CADPS2, Calcium-dependent secretion activator 2 in Homo sapiens

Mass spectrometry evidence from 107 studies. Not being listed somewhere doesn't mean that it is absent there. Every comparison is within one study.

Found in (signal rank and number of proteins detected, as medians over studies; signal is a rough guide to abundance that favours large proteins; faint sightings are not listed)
  motor cortex  rank 530 of 3000 (1 study)
  cerebellum  rank 680 of 3700 (5 studies, 530 to 800)
  white matter  rank 1100 of 6900 (1 study)
  Ewing sarcoma xenograft tumors (Homo sapiens with Mus musculus)  rank 1100 of 5600 (1 study)
  TT cells  rank 1400 of 8100 (1 study)
  occipital cortex  rank 990 of 3800 (1 study)
  parietal cortex  rank 1000 of 3700 (1 study)
  prefrontal cortex  rank 1700 of 8500 (1 study)
  Ewing sarcoma cells  rank 1600 of 7300 (1 study)
  brain  rank 1300 of 4300 (2 studies, 1200 to 1300)
  temporal lobe  rank 1200 of 3800 (1 study)
  pancreas  rank 1500 of 5400 (2 studies, 1100 to 1800)
  cerebellar cortex  rank 820 of 1500 (1 study)
  entorhinal cortex  rank 1600 of 4800 (1 study)
  MO3.13 cells  rank 1200 of 2000 (1 study)
  temporal cortex  rank 1800 of 4800 (2 studies, 1700 to 2000)
  umbilical vein endothelial cells  rank 2300 of 6700 (1 study)
  dermal microvascular endothelial cells  rank 2300 of 6500 (1 study)
  prostate cancer organoids  rank 2500 of 7100 (1 study)
  cortical plate  rank 1500 of 2600 (1 study)
  perirhinal cortex  rank 2100 of 4900 (1 study)
  cerebral cortex  rank 2300 of 5500 (4 studies, 1300 to 3600)
  CA1 region of hippocampus  rank 2200 of 5300 (1 study)
  sonicate fluid  rank 1600 of 2700 (1 study)
  melanoma tumor  rank 1600 of 2700 (1 study)
  Flp-In 293 cells  rank 2900 of 7700 (1 study)
  hippocampus  rank 2500 of 5000 (2 studies, 2100 to 2800)
  frontal cortex  rank 2300 of 3900 (4 studies, 1000 to 2700)
  Purkinje cells  rank 2100 of 3400 (1 study)
  COR-L24 cells  rank 3500 of 8500 (1 study)
  sperm  rank 3100 of 6800 (2 studies, 1400 to 4900)
  breast tumor  rank 2800 of 4600 (1 study)
  blastocyst  rank 3200 of 5800 (1 study)
  1321N1 cells  rank 4400 of 11000 (1 study)
  NCI-H660 cells  rank 4200 of 9500 (1 study)
  medulloblastoma  rank 3700 of 7200 (1 study)
  SW480 cells  rank 3900 of 7400 (2 studies, 3200 to 4600)
  MDA-MB-468 cells  rank 4800 of 11000 (1 study)
  MM.1S cells  rank 3400 of 5400 (5 studies, 1300 to 4000)
  exocrine pancreas  rank 3900 of 6700 (1 study)
  synovial membrane  rank 4000 of 7000 (1 study)
  SNU-C5 cells  rank 4400 of 8000 (1 study)
  SNU-C5 cells (Homo sapiens with Escherichia coli)  rank 4700 of 9100 (1 study)
  HEK293 cells  rank 4600 of 8700 (5 studies, 4100 to 6300)
  KM12C cells  rank 4100 of 6800 (1 study)
  SW620 cells  rank 4200 of 6800 (3 studies, 3000 to 4700)
  mammary xenograft tumor (Homo sapiens with Mus musculus)  rank 4700 of 8100 (1 study)
  HepG2 cells  rank 4700 of 8000 (4 studies, 2900 to 5900)
  prostate cancer cells  rank 5200 of 9600 (1 study)
  MCF7 cells  rank 4900 of 8400 (2 studies, 4600 to 5200)
  LS180 cells  rank 5600 of 11000 (1 study)
  iPSC-derived astrocytes (Homo sapiens with JC polyomavirus)  rank 4700 of 7600 (1 study)
  MCF7 and T47D cells  rank 4600 of 7400 (1 study)
  lung  rank 4800 of 7800 (2 studies, 3200 to 6400)
  HEK293 Flp-In cells  rank 5100 of 8400 (1 study)
  lentoid bodies  rank 5200 of 8700 (1 study)
  patient-derived tumoroids  rank 4600 of 6600 (1 study)
  A-498 cells  rank 4800 of 7400 (1 study)
  Huh7 cells  rank 5600 of 9500 (2 studies, 5500 to 5700)
  induced pluripotent stem cells  rank 5200 of 8000 (5 studies, 4200 to 6400)
  embryoid bodies  rank 5700 of 9500 (1 study)
  SK-MEL-28 cells  rank 6100 of 11000 (1 study)
  JJN-3 cells  rank 5400 of 8400 (1 study)
  pancreatic tumor  rank 5400 of 8200 (2 studies, 4900 to 5800)
  cultured cancer cells  rank 5400 of 8300 (1 study)
  HEK293T cells  rank 5500 of 8500 (4 studies, 4100 to 7000)
  BE(2)-C cells  rank 5100 of 7400 (1 study)
  colorectal tumor  rank 6100 of 10000 (1 study)
  head and neck squamous cell carcinoma tumor  rank 6000 of 9200 (1 study)
  PC-3 cells  rank 5900 of 9000 (1 study)
  NCI-H929 cells  rank 5800 of 8500 (1 study)
  MDA-MB-231 cells  rank 6500 of 9400 (1 study)
  HCT116 cells  rank 7400 of 11000 (1 study)

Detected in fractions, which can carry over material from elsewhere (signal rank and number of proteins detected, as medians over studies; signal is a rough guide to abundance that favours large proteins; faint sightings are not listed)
  seminal plasma, extracellular vesicles  rank 580 of 2200 (1 study)
  angular gyrus, sarkosyl-insoluble fraction  rank 1200 of 7500 (1 study)
  cerebral cortex, synaptoneurosomes  rank 1100 of 5400 (1 study)

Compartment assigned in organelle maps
  cytosol  HEK293 cells

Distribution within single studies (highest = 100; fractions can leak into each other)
  SK-BR-3 cells 100, HCC70 cells 70, MCF7 cells 57, HCC1187 cells 40, down to HCC1569 cells 21
  CAL-51 cells 100, MCF7 cells 65, HCC1419 cells 59, T47D cells 49, down to MDA-MB-157 cells 23
  SUM185PE cells 100, MDA-MB-453 cells 35, MDA-MB-468 cells 33, MDA-MB-231 cells 27, down to HCC1937 cells 17
  TT cells 100, COR-L24 cells 21

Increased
  cultured human brain endothelial cells; interferon gamma vs untreated: 1.8× (n=3)
  embryoid bodies differentiated from human H9 embryonic stem cells vs human H9 embryonic stem cells; embryoid body differentiation vs undifferentiated stem cells: 1.3× (n=3)
  human HCCLM3 hepatocellular carcinoma cells; TGFB1 (10 ng/mL, 48 h) vs untreated: 1.9× (n=3)
  human iPSC-derived cells carrying doxycycline-inducible NGN2, cultured feeder-free; day 7 of neuronal induction vs undifferentiated iPSCs: 26× (n=3)
  human iPSC-derived cells carrying doxycycline-inducible NGN2, cultured feeder-free; day 14 of neuronal induction vs undifferentiated iPSCs: 16× (n=3)
  human MCF7 breast cancer cells; long-term estrogen-deprived (LTED) cells in their own estrogen-free medium vs parental cells in normal medium: 2.1× (n=3)
  human MCF7 breast cancer cells; tamoxifen-resistant (TAMR) cells with 4-hydroxytamoxifen vs parental cells in normal medium: 2.3× (n=3)
  human NCI-H1944 lung adenocarcinoma cells; IFN-γ (24 h) vs no IFN-γ, both with PTP4A1 siRNA: 1.3× (n=3)
  human SNU-C5 colorectal cancer cells; IFNγ priming vs no priming, both infected with EPEC-0 for 2 h: 1.5× (n=2)
  human SNU-C5 colorectal cancer cells; IFNγ priming vs no priming, both infected with EPEC-1 for 2 h: 1.5× (n=2)

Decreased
  human A673 Ewing sarcoma cells with doxycycline-inducible EWSR1-FLI1 shRNA; doxycycline-induced EWSR1-FLI1 knockdown vs untreated: 1.6× (n=3)
  primary human coronary artery endothelial cells cultured for 7 days; 1% O2 vs 20% O2 for 7 days: 1.7× (n=5)
  human EW-7 Ewing sarcoma cells with doxycycline-inducible EWSR1-FLI1 shRNA; doxycycline-induced EWSR1-FLI1 knockdown vs untreated: 2.3× (n=3)
  frontal cortex tissue homogenates from human donors; Alzheimer's disease (Braak 4-6) vs non-demented controls (Braak 0-3): 1.5× (n=30)
  frontal cortex tissue homogenates from human donors; cerebral amyloid angiopathy vs non-demented controls (Braak 0-3): 1.6× (n=5)
  human HEK293 wild-type cells; hypoxia (1% O2, 1 week) vs normoxia (21% O2): quantified only in Normoxia (n=3)
  human induced pluripotent stem cells differentiated into keratinocytes in culture; day 17 of differentiation vs day 0: 2.4× (n=5)
  human induced pluripotent stem cells differentiated into keratinocytes in culture; passage 0 vs day 17 of differentiation: quantified only in Day 17 (n=5)
  early-stage non-small cell lung cancer tumours; squamous cell carcinoma vs adenocarcinoma: 1.4× (n=32)
  early-stage non-small cell lung cancer tumours; large cell carcinoma vs adenocarcinoma: 1.3× (n=22)
  human PC3 cells; compound T (48 h) vs DMSO: 1.8× (n=3)
  laser-microdissected cells from formalin-fixed prostate tissue of a patient with signet ring cell carcinoma; signet ring carcinoma cells vs non-cancerous epithelial cells: 1.6× (n=3)
  human SW620 colorectal adenocarcinoma cells; Pladienolide B (1.5 nM, 48 h) vs untreated: 1.5× (n=3)
  human UM-Chor1 chordoma cells expressing Cas9; TBXT-inhibiting DARPin D4 vs control DARPin E3_5, both with non-targeting sgRNA: 2.5× (n=3)
  human UM-Chor1 chordoma cells expressing Cas9; TBXT-inhibiting DARPin D4 vs control DARPin E3_5, both with IGFBP3 knockout: 2.5× (n=3)
  tissue-engineered human veins; reconditioning with whole blood vs decellularized: 1.6× (n=15)

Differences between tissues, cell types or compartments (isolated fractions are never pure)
  washed milk fat globules from human breast milk; milk fat globule membrane fraction vs intact milk fat globules: 4.7× higher (n=12)

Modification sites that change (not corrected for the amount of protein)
  S56 phosphorylation (Q86UW7): human 59M ovarian cancer cells; CT45 siRNA vs control siRNA, untreated: 1.6× higher (n=4)
  S56 and/or S58 phosphorylation (Q86UW7): human OVCAR5 ovarian cancer cells; cisplatin for 24 h vs untreated, V5 control cells: 2.1× higher (n=4)
  S56 and/or S58 phosphorylation (Q86UW7): human OVCAR5 ovarian cancer cells; cisplatin for 24 h vs untreated, V5-CT45 cells: 2.8× higher (n=4)
  S58 phosphorylation (Q86UW7): human 59M ovarian cancer cells; CT45 siRNA vs control siRNA, untreated: 1.6× higher (n=4)
  S58 phosphorylation (Q86UW7): human 59M ovarian cancer cells; CT45 siRNA vs control siRNA, carboplatin: 1.7× higher (n=4)
  S58 phosphorylation (Q86UW7): human NCI-H358 lung cancer cells; MRTX1257 (72 h) vs DMSO: 1.3× higher (n=4)
  S65 phosphorylation (Q86UW7): human iPSC-derived alveolar epithelial type 2 cells carrying doxycycline-inducible KRAS G12D; doxycycline-induced KRAS G12D vs vehicle: 1.3× lower (n=4)